Title: DUF3318 domain-containing protein (BCAL3195), Burkholderia cenocepacia

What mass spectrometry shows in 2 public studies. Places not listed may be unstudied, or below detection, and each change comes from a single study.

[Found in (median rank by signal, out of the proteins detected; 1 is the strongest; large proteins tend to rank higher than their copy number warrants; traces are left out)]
* cultured cells — rank 1300 of 2200 (2 studies, 1100 to 1500)

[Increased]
* OGC deletion vs wild type [Burkholderia cenocepacia K56-2 whole cells grown in LB]: 1.6x (n=5)
* pglL and OGC double deletion vs wild type [Burkholderia cenocepacia K56-2 whole cells grown in LB]: 1.8x (n=5)